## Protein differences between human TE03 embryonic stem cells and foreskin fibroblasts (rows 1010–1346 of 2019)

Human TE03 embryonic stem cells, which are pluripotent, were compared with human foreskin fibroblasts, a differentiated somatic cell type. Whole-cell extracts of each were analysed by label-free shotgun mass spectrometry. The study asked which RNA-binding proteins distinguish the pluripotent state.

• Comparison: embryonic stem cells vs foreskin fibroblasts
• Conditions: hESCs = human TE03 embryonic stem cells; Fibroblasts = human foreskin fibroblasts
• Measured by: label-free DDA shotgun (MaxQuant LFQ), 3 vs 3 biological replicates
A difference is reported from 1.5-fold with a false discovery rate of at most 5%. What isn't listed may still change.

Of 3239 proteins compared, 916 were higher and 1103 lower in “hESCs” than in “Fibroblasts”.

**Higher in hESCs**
gene,factor,q
PDXDC1,2.6×,0.01
TBRG4,2.6×,0.008
STRN,2.6×,0.002
SRRT,2.5×,0.0005
NLN,2.5×,0.0006
GRB2,2.5×,0.0005
FUS,2.5×,7e-05
LSM5,2.5×,0.01
GSTP1,2.5×,0.0001
HNRNPL,2.5×,4e-05
LSM2,2.5×,0.002
RBM8A,2.5×,0.003
MTHFD2,2.5×,0.005
TTC1,2.5×,0.02
SAE1,2.5×,0.0004
HMBS,2.5×,0.04
GNL3,2.5×,0.003
USP39,2.5×,0.004
ALDH3A2,2.5×,0.02
IRF3,2.5×,0.02
HNRNPC,2.5×,2e-05
RCC1,2.5×,0.0004
HNRNPM,2.5×,0.0003
MTHFD1L,2.4×,0.02
UBA2,2.4×,0.001
MAGED2,2.4×,0.006
FLAD1,2.4×,0.02
TBL1XR1/TBL1Y/TBL1X,2.4×,0.005
C12orf57,2.4×,0.009
MAGOHB,2.4×,0.0003
RBM12,2.4×,0.003
UBE2K,2.4×,0.003
CSTF2,2.4×,0.001
PNP,2.4×,0.01
CWC27,2.4×,0.006
PBDC1,2.4×,0.002
XPO7,2.4×,0.004
TIA1,2.4×,0.003
HNRNPA1,2.4×,0.0002
HNRNPH3,2.4×,0.003
NUP155,2.4×,0.0009
DHX15,2.4×,8e-05
NUP188,2.4×,0.009
CTNNBL1,2.4×,0.005
EIF4A3,2.4×,6e-05
H2AZ2/H2AZ1,2.4×,0.008
G3BP2,2.4×,0.003
RANBP1,2.3×,0.001
CRKL,2.3×,0.002
CPSF4,2.3×,0.007
THOC6,2.3×,0.009
TUBB2B,2.3×,9e-05
CSE1L,2.3×,0.0001
CPT2,2.3×,0.02
OGA,2.3×,0.005
ADAR,2.3×,0.0003
SARS2,2.3×,0.02
HNRNPH1,2.3×,0.0001
HSPA14,2.3×,0.009
BUB3,2.3×,0.0005
ANP32A,2.3×,0.0005
TOP2B,2.3×,0.006
CSNK2B,2.3×,0.008
TARS1,2.3×,0.0006
SRSF11,2.2×,0.04
NACA,2.2×,0.001
MATR3,2.2×,0.0001
H1-2,2.2×,0.0002
PTBP1,2.2×,5e-05
LMNB1,2.2×,0.0009
XRCC6,2.2×,0.0001
RBM10,2.2×,0.01
PPIH,2.2×,0.003
DNAJC8,2.2×,0.003
SF3A1,2.2×,0.0003
SNU13,2.2×,0.0004
LRRC47,2.2×,0.0004
PWP2,2.2×,0.009
TRIP12,2.2×,0.007
BYSL,2.2×,0.04
BSG,2.2×,0.0004
CYCS,2.2×,0.0009
QTRT1,2.2×,0.02
FAM98B,2.2×,0.002
CNBP,2.2×,0.002
GFM1,2.2×,0.02

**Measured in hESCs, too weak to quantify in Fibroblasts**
gene,replicates detected
PPAN,3/3
PAWR,3/3
PLCG1,3/3
SRPK1,3/3
MAZ,3/3
SLC6A6,3/3
CYRIB,3/3
PDZD11,3/3
NDUFAF7,3/3
TXLNG,3/3
NGDN,3/3
PPIL4,3/3
EXOSC2,3/3
BRD3,3/3
ZNF483,3/3
SAFB2,3/3
PHF6,3/3
TOMM5,3/3
FSD1,3/3
ELAC2,3/3
GIGYF2,3/3
RRM2,3/3
MAD2L2,3/3
EP300/CREBBP,3/3
SLTM,3/3
PNKP,3/3
SSU72,3/3
MYCBP,3/3
PUS7,3/3
ORC3,3/3
AATF,3/3
GTF3C2,3/3
RBM47,3/3
OCLN,3/3
SMARCAD1,3/3
ATF7IP,3/3
TOMM7,3/3
OARD1,3/3
UGT3A2,3/3
ARSL,3/3
RSF1,3/3
PDCD2L,3/3
NUBP2,3/3
KIF20A,3/3
MRS2,3/3
NUP35,3/3
USP48,3/3
TSPAN14,3/3
DDX54,3/3
ARMC6,3/3
RBM17,3/3
GMDS,3/3
PRMT3,3/3
ASRGL1,3/3
RBM28,3/3
CDK6,3/3
NXF1,3/3
XRCC1,3/3
POLD2,3/3
BPTF,3/3
PPP2R1B,3/3
POLA2,3/3
PPP4R3A,3/3
NOP9,3/3
SLC12A2,3/3
PRPF38B,3/3
SCO1,3/3
MPHOSPH10,3/3
RNF2,3/3
AKAP8L,3/3
ZMYM3,3/3
LANCL1,3/3
CTR9,3/3
TP53,3/3
SMNDC1,3/3
TTC4,3/3
PAK1IP1,3/3
XPO4,3/3
TLE3,3/3

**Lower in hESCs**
gene name,factor,q
CORO1C,3.1×,5e-05
RAB13,3.1×,0.003
CD9,3.1×,0.002
COMMD9,3.1×,0.003
EPHX1,3.1×,0.01
ESYT1,3.1×,2e-05
LRPAP1,3.1×,0.01
DYNC1LI2,3.1×,0.0003
HM13,3×,0.0002
MEAK7,3×,0.002
SLC25A24,3×,0.0007
LAMTOR3,3×,0.0008
S100A13,3×,0.0005
GSTM2,3×,0.0002
RAP1A,3×,0.002
VPS26C,3×,0.002
RAB34,3×,0.0008
MT1X/MT2A/MT1G,3×,0.002
SLC44A1,3×,0.03
RAB35,2.9×,0.0006
PLBD2,2.9×,0.003
SCP2,2.9×,0.0005
PCYT1A,2.9×,0.003
TPD52L2,2.9×,0.0001
ADI1,2.9×,0.009
ACTN1,2.9×,1e-05
PGRMC1,2.9×,0.0005
FDPS,2.9×,7e-05
SYPL1,2.9×,0.0005
PRKACA,2.9×,0.007
ACTR10,2.9×,0.01
TPM3,2.9×,0.002
ARPC5,2.9×,0.002
SEC31A,2.9×,7e-05
ARPC2,2.9×,2e-05
VPS35,2.8×,5e-05
MICAL1,2.8×,0.01
RAB9A,2.8×,0.002
MT-ATP8,2.8×,0.009
TMED5,2.8×,0.003
RAB5C,2.8×,5e-05
SLC25A12,2.8×,0.006
ATG7,2.8×,0.01
MBOAT7,2.8×,0.008
HMOX1,2.8×,0.002
COMMD10,2.8×,0.004
FKBP1A,2.8×,0.0004
TAGLN,2.8×,0.003
SEC23A,2.8×,0.0002
ACAT1,2.8×,0.0002
RRBP1,2.8×,2e-05
NDUFA4,2.8×,0.005
RAB3B,2.7×,0.009
NUDT2,2.7×,0.002
GALNS,2.7×,0.03
RMDN1,2.7×,0.009
ACTR3,2.7×,2e-05
MTDH,2.7×,0.02
LPP,2.7×,0.001
CHP1,2.7×,0.003
HSDL2,2.7×,0.005
PON2,2.7×,0.004
NECAP2,2.7×,0.002
ACLY,2.7×,9e-05
ARPC4,2.7×,4e-05
DCTN1,2.7×,0.0005
ARPC3,2.6×,8e-05
FLNA,2.6×,3e-05
DCTN3,2.6×,0.001
LAMTOR1,2.6×,0.003
DHCR24,2.6×,0.001
MYL1/MYL3,2.6×,0.01
HIBADH,2.6×,0.006
SNX6,2.6×,0.0007
SURF4,2.6×,0.0003
HEXB,2.6×,0.002
DSTN,2.6×,0.0005
WASHC2C/WASHC2A,2.6×,0.009
ABCD3,2.6×,0.01
HMGA2,2.6×,0.002
VPS26A,2.6×,0.008
PPA2,2.6×,0.008
WASHC4,2.6×,0.005
ARF4,2.6×,0.0004
MARCKS,2.6×,0.0007
TMED7,2.6×,0.0006

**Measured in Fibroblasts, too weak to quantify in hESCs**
gene,replicates detected
EXOG,3/3
RETSAT,3/3
COL4A3,3/3
CMYA5,3/3
VPS11,3/3
VPS35L,3/3
LRRN4CL,3/3
EPS8,3/3
DNAJC5,3/3
RAB11FIP5,3/3
DLG1,3/3
CLCN7,3/3
MAP2K1,3/3
EML1,3/3
MFSD1,3/3
GLT8D1,3/3
NFIX,3/3
COMMD4,3/3
COL12A1,3/3
CLIC2,3/3
VPS16,3/3
RANBP6,3/3
SLC35B2,3/3
STX8,3/3
C6orf120,3/3
ERC1,3/3
SEPTIN5,3/3
BIN1,3/3
YIPF4,3/3
PDGFRA,3/3
TPMT,3/3
MMGT1,3/3
MPC2,3/3
PPP3R1,3/3
SLC27A1,3/3
SLC30A7,3/3
TMEM35A,3/3
SNTB1,3/3
CYGB,3/3
SLC7A14,3/3
AKT1,3/3
SELENOM,3/3
DOCK5,3/3
VAMP5,3/3
SIRT2,3/3
CRIP2,3/3
GBP2,3/3
ACADS,3/3
IFI35,3/3
SP100,3/3
MAP2K3,3/3
LNPK,3/3
SRD5A2,3/3
RBBP9,3/3
PIP4P1,3/3
SERINC1,3/3
TMEM106B,3/3
RABGAP1,3/3
CEMIP,3/3
ACSF3,3/3
UBE2A,3/3
COPS7A,3/3
FAS,3/3
TAOK1/TAOK3,3/3
ACACB,3/3
AK5,3/3
FAM91A1,3/3
EIF4G3,3/3
VPS26B,3/3
PITPNA,3/3
MVK,3/3
SNX17,3/3
ITFG1,3/3
RIN1,3/3
PHLDB1,3/3
WASF2,3/3
ARHGEF1,3/3
EPS8L2,3/3
NUMB,3/3
HSPA12A,3/3
LZTFL1,3/3
VPS53,3/3
ATP9A,3/3
ADIRF,3/3
CCDC93,3/3
EMC6,3/3